**Protein content of rat NR8383 alveolar macrophage cells [1-327 of 1311]**

NR8383 is a rat alveolar macrophage cell line. These cells were starved overnight in low serum and then kept for 24 hours in serum-free medium with the DMSO vehicle, and whole-cell lysates were analysed. They are the untreated reference for macrophages exposed to a peptidomimetic inhibitor of proprotein convertases, the proteases that mature many cytokines and receptors.

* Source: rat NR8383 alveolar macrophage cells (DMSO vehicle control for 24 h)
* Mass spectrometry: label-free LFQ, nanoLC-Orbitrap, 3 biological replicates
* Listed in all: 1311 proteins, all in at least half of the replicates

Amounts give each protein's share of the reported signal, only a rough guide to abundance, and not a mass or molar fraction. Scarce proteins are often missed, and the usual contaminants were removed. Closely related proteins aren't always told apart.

Gene,Description,Amount (%)
Actb,"Actin, cytoplasmic 1",6.4
Gapdh,Glyceraldehyde-3-phosphate dehydrogenase,2.9
Pkm,Pyruvate kinase PKM,2.4
Hspa8,Heat shock cognate 71 kDa protein,1.8
Capg,Macrophage-capping protein,1.6
Hsp90ab1,Heat shock protein HSP 90-beta,1.3
Atp5f1b,"ATP synthase F(1) complex catalytic subunit beta, mitochondrial",1.2
Anxa2,Annexin A2,1.2
Anxa1,Annexin A1,1.2
Vat1,Synaptic vesicle membrane protein VAT-1 homolog,1.2
Anxa5,Annexin A5,1.1
Psap,Prosaposin,1.1
Cltc,Clathrin heavy chain 1,1
Lgals3,Galectin-3,1
Vim,Vimentin,1
Tuba1b,Tubulin alpha-1B chain,1
Arhgdia,Rho GDP-dissociation inhibitor 1,0.9
Ppia,Peptidyl-prolyl cis-trans isomerase A,0.9
Eef1a1,Elongation factor 1-alpha 1,0.88
Atp5f1a,"ATP synthase F(1) complex subunit alpha, mitochondrial",0.86
Prdx1,Peroxiredoxin-1,0.81
Tubb4b,Tubulin beta-4B chain,0.76
Lmna,Prelamin-A/C,0.76
Eno1,Alpha-enolase,0.73
Ctsb,Cathepsin B,0.72
Tpi1,Triosephosphate isomerase,0.69
G6pdx,Glucose-6-phosphate 1-dehydrogenase,0.63
Vcp,Transitional endoplasmic reticulum ATPase,0.61
Pgk1,Phosphoglycerate kinase 1,0.61
Aldoa,Fructose-bisphosphate aldolase A,0.59
Ywhae,14-3-3 protein epsilon,0.59
Hspa5,Endoplasmic reticulum chaperone BiP,0.56
Pgd,"6-phosphogluconate dehydrogenase, decarboxylating",0.55
Tkt,Transketolase,0.52
Hsp90aa1,Heat shock protein HSP 90-alpha,0.49
Nme2,Nucleoside diphosphate kinase B,0.48
Prdx4,Peroxiredoxin-4,0.47
Anxa6,Annexin A6,0.45
Tpm3,Tropomyosin alpha-3 chain,0.45
Eef2,Elongation factor 2,0.44
Anxa4,Annexin A4,0.43
Txn,Thioredoxin,0.42
Ctsd,Cathepsin D,0.42
Hmox1,Heme oxygenase 1,0.4
Mdh2,"Malate dehydrogenase, mitochondrial",0.4
Ftl1/Ripor2,Ferritin light chain 1,0.39
Uba1,Ubiquitin-like modifier-activating enzyme 1,0.38
H2aj/H2ac25/H2ac18/…,Histone H2A.J,0.38
Ptpn6,Tyrosine-protein phosphatase non-receptor type 6,0.36
Prdx5,"Peroxiredoxin-5, mitochondrial",0.36
Hsp90b1,Endoplasmin,0.35
Fth1,Ferritin heavy chain,0.35
Ldha,L-lactate dehydrogenase A chain,0.35
Lyz1/Lyz2,Lysozyme C-1,0.35
Akr1b7,Aldo-keto reductase family 1 member B7,0.34
Sod1,Superoxide dismutase [Cu-Zn],0.34
Dync1h1,Cytoplasmic dynein 1 heavy chain 1,0.33
Actn1,Alpha-actinin-1,0.33
Msn,Moesin,0.33
Hspa9,"Stress-70 protein, mitochondrial",0.33
Tagln2,Transgelin-2,0.32
Tubb5,Tubulin beta-5 chain,0.3
Eif4a2,Eukaryotic initiation factor 4A-II,0.3
Pgam1,Phosphoglycerate mutase 1,0.3
Dpysl2,Dihydropyrimidinase-related protein 2,0.3
Myh9,Myosin-9,0.29
Gpi,Glucose-6-phosphate isomerase,0.29
Acta1/Actc1/Actg2/…,"Actin, alpha skeletal muscle",0.28
Pnp,Purine nucleoside phosphorylase,0.27
Pdia6,Protein disulfide-isomerase A6,0.26
Eef1g,Elongation factor 1-gamma,0.26
Aco2,"Aconitate hydratase, mitochondrial",0.25
Gaa,Lysosomal alpha-glucosidase,0.25
Got2,"Aspartate aminotransferase, mitochondrial",0.25
Atp6v1b2,"V-type proton ATPase subunit B, brain isoform",0.25
P4hb,Protein disulfide-isomerase,0.24
Rnh1,Ribonuclease inhibitor,0.24
Gdi2,Rab GDP dissociation inhibitor beta,0.24
Pdia3,Protein disulfide-isomerase A3,0.24
Aprt,Adenine phosphoribosyltransferase,0.24
Rpl13,Large ribosomal subunit protein eL13,0.24
Lta4h,Leukotriene A-4 hydrolase,0.23
Pfkl,"ATP-dependent 6-phosphofructokinase, liver type",0.23
Taldo1,Transaldolase,0.23
Mink1,Misshapen-like kinase 1,0.23
Pls3,Plastin-3,0.23
Gda,Guanine deaminase,0.23
Ctsc,Dipeptidyl peptidase 1,0.23
Eef1d,Elongation factor 1-delta,0.22
Plec,Plectin,0.22
Esyt1,Extended synaptotagmin-1,0.22
Got1,"Aspartate aminotransferase, cytoplasmic",0.21
Phb1,Prohibitin 1,0.21
Pygl,"Glycogen phosphorylase, liver form",0.21
Cct3,T-complex protein 1 subunit gamma,0.2
Phb2,Prohibitin-2,0.2
Acadl,"Long-chain specific acyl-CoA dehydrogenase, mitochondrial",0.2
Rpsa,Small ribosomal subunit protein uS2,0.2
Pfn1,Profilin-1,0.2
Pgm1,Phosphoglucomutase-1,0.2
Actr3,Actin-related protein 3,0.2
Ctsz,Cathepsin Z,0.2
Acaca,Acetyl-CoA carboxylase 1,0.19
Pgls,6-phosphogluconolactonase,0.19
Psma1,Proteasome subunit alpha type-1,0.19
Atic,Bifunctional purine biosynthesis protein ATIC,0.19
Kpnb1,Importin subunit beta-1,0.19
Serpinb1a,Leukocyte elastase inhibitor A,0.18
Rab7a,Ras-related protein Rab-7a,0.18
Gpnmb,Transmembrane glycoprotein NMB,0.18
Cap1,Adenylyl cyclase-associated protein 1,0.18
Akr1a1,Aldo-keto reductase family 1 member A1,0.18
Sec16b,Protein transport protein Sec16B,0.18
Fabp5,Fatty acid-binding protein 5,0.18
Mvp,Major vault protein,0.17
Hk3,Hexokinase-3,0.17
Rack1,Small ribosomal subunit protein RACK1,0.17
Gsn,Gelsolin,0.17
H4c2,Histone H4,0.17
Snd1,Staphylococcal nuclease domain-containing protein 1,0.17
Rps8,Small ribosomal subunit protein eS8,0.16
Hnrnpm,Heterogeneous nuclear ribonucleoprotein M,0.16
Cyb5a,Cytochrome b5,0.16
Calm3/Calm2/Calm1,Calmodulin-3,0.16
Rps3,Small ribosomal subunit protein uS3,0.16
Pld3,5'-3' exonuclease PLD3,0.15
Slc25a5,ADP/ATP translocase 2,0.15
Rpl4,Large ribosomal subunit protein uL4,0.15
P16391,"RT1 class I histocompatibility antigen, AA alpha chain",0.15
Eif3a,Eukaryotic translation initiation factor 3 subunit A,0.14
Glud1,"Glutamate dehydrogenase 1, mitochondrial",0.14
Wdr1,WD repeat-containing protein 1,0.14
Ogdh,2-oxoglutarate dehydrogenase complex component E1,0.14
Mdh1,"Malate dehydrogenase, cytoplasmic",0.14
Hspd1,"60 kDa heat shock protein, mitochondrial",0.14
Rtn4,Reticulon-4,0.14
Cstb,Cystatin-B,0.14
Aldh2,"Aldehyde dehydrogenase, mitochondrial",0.14
H2bc1,Histone H2B type 1,0.14
Cct2,T-complex protein 1 subunit beta,0.14
Idh2,"Isocitrate dehydrogenase [NADP], mitochondrial",0.14
Capza1,F-actin-capping protein subunit alpha-1,0.14
Ptprc,Receptor-type tyrosine-protein phosphatase C,0.14
Pepd,Xaa-Pro dipeptidase,0.13
Capzb,F-actin-capping protein subunit beta,0.13
Anpep,Aminopeptidase N,0.13
Ak2,"Adenylate kinase 2, mitochondrial",0.13
Sod2,"Superoxide dismutase [Mn], mitochondrial",0.13
Hk2,Hexokinase-2,0.13
Trpv2,Transient receptor potential cation channel subfamily V member 2,0.13
Coro1b,Coronin-1B,0.13
Cfl1,Cofilin-1,0.13
Etfb,Electron transfer flavoprotein subunit beta,0.13
Actr2,Actin-related protein 2,0.13
Anxa3,Annexin A3,0.12
Vwa5a,von Willebrand factor A domain-containing protein 5A,0.12
Tufm,"Elongation factor Tu, mitochondrial",0.12
Psmc2,26S proteasome regulatory subunit 7,0.12
Grn,Progranulin,0.12
Gpx1,Glutathione peroxidase 1,0.12
Hspa4,Heat shock 70 kDa protein 4,0.12
Gpd2,"Glycerol-3-phosphate dehydrogenase, mitochondrial",0.12
Glod4,Glyoxalase domain-containing protein 4,0.12
Aldh9a1,4-trimethylaminobutyraldehyde dehydrogenase,0.12
Atp1a1,Sodium/potassium-transporting ATPase subunit alpha-1,0.12
S100a11,Protein S100-A11,0.12
Rpl7,Large ribosomal subunit protein uL30,0.12
Rpl12,Large ribosomal subunit protein uL11,0.12
Pfkp,"ATP-dependent 6-phosphofructokinase, platelet type",0.12
Lrrc59,Leucine-rich repeat-containing protein 59,0.12
Tpp1,Tripeptidyl-peptidase 1,0.12
Clic1,Chloride intracellular channel protein 1,0.12
Rps27a,Ubiquitin-ribosomal protein eS31 fusion protein,0.11
Hnrnpa2b1,Heterogeneous nuclear ribonucleoproteins A2/B1,0.11
Rps9,Small ribosomal subunit protein uS4,0.11
Nampt,Nicotinamide phosphoribosyltransferase,0.11
Cd36,Platelet glycoprotein 4,0.11
Tars1,"Threonine--tRNA ligase 1, cytoplasmic",0.11
Mgll,Monoglyceride lipase,0.11
Cndp2,Cytosolic non-specific dipeptidase,0.11
Fabp4,"Fatty acid-binding protein, adipocyte",0.11
Prdx2,Peroxiredoxin-2,0.11
Fkbp1a,Peptidyl-prolyl cis-trans isomerase FKBP1A,0.11
Hspa1l,Heat shock 70 kDa protein 1-like,0.1
Atp6v1e1,V-type proton ATPase subunit E 1,0.1
Pdha1,"Pyruvate dehydrogenase E1 component subunit alpha, somatic form, mitochondrial",0.1
Cbr1,Carbonyl reductase [NADPH] 1,0.1
Arl6ip5,PRA1 family protein 3,0.1
Nagk,N-acetyl-D-glucosamine kinase,0.1
Calr,Calreticulin,0.1
Arpc1b,Actin-related protein 2/3 complex subunit 1B,0.1
Qars1,Glutamine--tRNA ligase,0.1
Rps14,Small ribosomal subunit protein uS11,0.1
Atp5mf,"ATP synthase F(0) complex subunit f, mitochondrial",0.1
Myl6,Myosin light polypeptide 6,0.1
Capn2,Calpain-2 catalytic subunit,0.1
Renbp,N-acylglucosamine 2-epimerase,0.1
Eif3b,Eukaryotic translation initiation factor 3 subunit B,0.1
Psmd1,26S proteasome non-ATPase regulatory subunit 1,0.099
Cct5,T-complex protein 1 subunit epsilon,0.098
Dars1,"Aspartate--tRNA ligase, cytoplasmic",0.098
Rars1,"Arginine--tRNA ligase, cytoplasmic",0.098
Snx1,Sorting nexin-1,0.097
Gars1,Glycine--tRNA ligase,0.096
Sirpa,Tyrosine-protein phosphatase non-receptor type substrate 1,0.095
Idh1,Isocitrate dehydrogenase [NADP] cytoplasmic,0.095
Coro7,Coronin-7,0.093
Cd44,CD44 antigen,0.092
Gnai2,Guanine nucleotide-binding protein G(i) subunit alpha-2,0.092
Arf1/Arf3/Arf2,ADP-ribosylation factor 1,0.092
Gusb,Beta-glucuronidase,0.09
Copb1,Coatomer subunit beta,0.09
Ppt1,Palmitoyl-protein thioesterase 1,0.09
Eif5a,Eukaryotic translation initiation factor 5A-1,0.089
Arpc2,Actin-related protein 2/3 complex subunit 2,0.089
Naga,Alpha-N-acetylgalactosaminidase,0.088
Tcp1,T-complex protein 1 subunit alpha,0.088
Hnrnpk,Heterogeneous nuclear ribonucleoprotein K,0.086
Actn4,Alpha-actinin-4,0.086
Dlst,"Dihydrolipoyllysine-residue succinyltransferase component of 2-oxoglutarate dehydrogenase complex, mitochondrial",0.086
Rhoa,Transforming protein RhoA,0.085
Vcl,Vinculin,0.083
Vars1,Valine--tRNA ligase,0.083
Cct4,T-complex protein 1 subunit delta,0.083
Aars1,"Alanine--tRNA ligase, cytoplasmic",0.082
Ap2a2,AP-2 complex subunit alpha-2,0.082
Rpl30,Large ribosomal subunit protein eL30,0.081
Lap3,Cytosol aminopeptidase,0.081
Mogs,Mannosyl-oligosaccharide glucosidase,0.081
Pafah1b1,Platelet-activating factor acetylhydrolase IB subunit alpha,0.08
Pdhb,"Pyruvate dehydrogenase E1 component subunit beta, mitochondrial",0.079
Pa2g4,Proliferation-associated protein 2G4,0.079
Lonp1,"Lon protease homolog, mitochondrial",0.079
Rps3a,Small ribosomal subunit protein eS1,0.078
Ak4,"Adenylate kinase 4, mitochondrial",0.078
Atp6v0a1,V-type proton ATPase 116 kDa subunit a 1,0.078
Psmb10,Proteasome subunit beta type-10,0.078
Rab6a,Ras-related protein Rab-6A,0.077
Oat,"Ornithine aminotransferase, mitochondrial",0.075
Dnm2,Dynamin-2,0.075
Ccdc22,Coiled-coil domain-containing protein 22,0.075
Immt,MICOS complex subunit Mic60,0.075
Hsd17b10,3-hydroxyacyl-CoA dehydrogenase type-2,0.075
Plbd2,Putative phospholipase B-like 2,0.074
Ran/Rasl2-9,GTP-binding nuclear protein Ran,0.074
Hsd17b4,Peroxisomal multifunctional enzyme type 2,0.074
Ddx39b,Spliceosome RNA helicase Ddx39b,0.074
Yars1,"Tyrosine--tRNA ligase, cytoplasmic",0.073
Copb2,Coatomer subunit beta',0.073
Cs,"Citrate synthase, mitochondrial",0.072
Aldh16a1,Aldehyde dehydrogenase family 16 member A1,0.072
Psmc5,26S proteasome regulatory subunit 8,0.071
Psmd11,26S proteasome non-ATPase regulatory subunit 11,0.071
Hck,Tyrosine-protein kinase HCK,0.071
Mt-co2,Cytochrome c oxidase subunit 2,0.071
Eif3d,Eukaryotic translation initiation factor 3 subunit D,0.069
Pak2/Pak3,Serine/threonine-protein kinase PAK 2,0.069
Rpl5,Large ribosomal subunit protein uL18,0.069
Rac1,Ras-related C3 botulinum toxin substrate 1,0.068
Dstn,Destrin,0.068
Aco1,Cytoplasmic aconitate hydratase,0.068
Rpl7a,Large ribosomal subunit protein eL8,0.068
Ero1a,ERO1-like protein alpha,0.068
Rab14,Ras-related protein Rab-14,0.067
Pdcd6,Programmed cell death protein 6,0.067
Pdlim1,PDZ and LIM domain protein 1,0.066
Eif2s3y,"Eukaryotic translation initiation factor 2 subunit 3, Y-linked",0.066
Dpp3,Dipeptidyl peptidase 3,0.066
Bag6,Large proline-rich protein BAG6,0.066
Phgdh,D-3-phosphoglycerate dehydrogenase,0.066
Sec31a,Protein transport protein Sec31A,0.066
Lrpprc,"Leucine-rich PPR motif-containing protein, mitochondrial",0.066
Rlc-a,Myosin regulatory light chain RLC-A,0.065
Dok3,Docking protein 3,0.065
Macf1,Microtubule-actin cross-linking factor 1,0.065
Sptan1,"Spectrin alpha chain, non-erythrocytic 1",0.064
Nsfl1c,NSFL1 cofactor p47,0.064
Eif3c,Eukaryotic translation initiation factor 3 subunit C,0.064
Rps5,Small ribosomal subunit protein uS7,0.064
Lasp1,LIM and SH3 domain protein 1,0.064
Impa1,Inositol monophosphatase 1,0.063
Pygb,"Glycogen phosphorylase, brain form",0.063
Psmd2,26S proteasome non-ATPase regulatory subunit 2,0.062
Acaa2,"3-ketoacyl-CoA thiolase, mitochondrial",0.062
Scarb2,Lysosome membrane protein 2,0.062
Hnrnpf,Heterogeneous nuclear ribonucleoprotein F,0.062
Lpl,Lipoprotein lipase,0.062
Comt,Catechol O-methyltransferase,0.062
Pabpc1,Polyadenylate-binding protein 1,0.062
Arl8b,ADP-ribosylation factor-like protein 8B,0.062
Otub1,Ubiquitin thioesterase OTUB1,0.062
Psma5,Proteasome subunit alpha type-5,0.061
Uggt1,UDP-glucose:glycoprotein glucosyltransferase 1,0.061
Hnrnpu,Heterogeneous nuclear ribonucleoprotein U,0.061
Txnrd1,"Thioredoxin reductase 1, cytoplasmic",0.061
Ppp2ca/Ppp2cb,Serine/threonine-protein phosphatase 2A catalytic subunit alpha isoform,0.059
Por,NADPH--cytochrome P450 reductase,0.058
Acly,ATP-citrate synthase,0.058
Rpl18a,Large ribosomal subunit protein eL20,0.058
Ywhag,14-3-3 protein gamma,0.058
Septin2,Septin-2,0.058
Prdx3,"Thioredoxin-dependent peroxide reductase, mitochondrial",0.058
Pdcd6ip,Programmed cell death 6-interacting protein,0.058
Prdx6,Peroxiredoxin-6,0.058
Uqcrc1,"Cytochrome b-c1 complex subunit 1, mitochondrial",0.058
Trap1,"Heat shock protein 75 kDa, mitochondrial",0.057
Stat3,Signal transducer and activator of transcription 3,0.057
Anp32b,Acidic leucine-rich nuclear phosphoprotein 32 family member B,0.057
Hprt1,Hypoxanthine-guanine phosphoribosyltransferase,0.057
Ywhaz,14-3-3 protein zeta/delta,0.057
Eif4h,Eukaryotic translation initiation factor 4H,0.057
Mat2a,S-adenosylmethionine synthase isoform type-2,0.057
Rps6,Small ribosomal subunit protein eS6,0.057
Sdha,"Succinate dehydrogenase [ubiquinone] flavoprotein subunit, mitochondrial",0.056
Dpp7,Dipeptidyl peptidase 2,0.056
Ddost,Dolichyl-diphosphooligosaccharide--protein glycosyltransferase 48 kDa subunit,0.056
Stip1,Stress-induced-phosphoprotein 1,0.056
Cotl1,Coactosin-like protein,0.056
Eif6,Eukaryotic translation initiation factor 6,0.056
Etfa,"Electron transfer flavoprotein subunit alpha, mitochondrial",0.056
Pgrmc1,Membrane-associated progesterone receptor component 1,0.055
Tor1aip1,Torsin-1A-interacting protein 1,0.055
Rpn1,Dolichyl-diphosphooligosaccharide--protein glycosyltransferase subunit 1,0.055
Eml2,Echinoderm microtubule-associated protein-like 2,0.055
Hadha,"Trifunctional enzyme subunit alpha, mitochondrial",0.054
Khsrp,Far upstream element-binding protein 2,0.054
Rpl18,Large ribosomal subunit protein eL18,0.054

Alongside actin and glycolytic enzymes, the list carries clear macrophage features: macrophage-capping protein, galectin-3, prosaposin, cathepsins B and D, and heme oxygenase 1. Enzymes of the pentose phosphate pathway (glucose-6-phosphate dehydrogenase, 6-phosphogluconate dehydrogenase, transketolase) are also prominent. This pathway supplies NADPH, which phagocytes need.